== I79_023644 Eukaryotic translation initiation factor 4E in Cricetulus griseus ==

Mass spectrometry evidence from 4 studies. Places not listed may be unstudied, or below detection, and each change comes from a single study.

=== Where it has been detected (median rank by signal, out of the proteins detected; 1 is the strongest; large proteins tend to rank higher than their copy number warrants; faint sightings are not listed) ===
* CHO-K1 cells — no. 900 of 4400 (3 studies, 690 to 1100)
* CHO-K1GS cells — no. 1000 of 4700 (1 study)

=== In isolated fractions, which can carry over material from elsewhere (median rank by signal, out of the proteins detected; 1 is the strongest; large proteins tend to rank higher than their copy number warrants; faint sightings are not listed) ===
* CHO cells, culture medium — no. 360 of 1400 (1 study)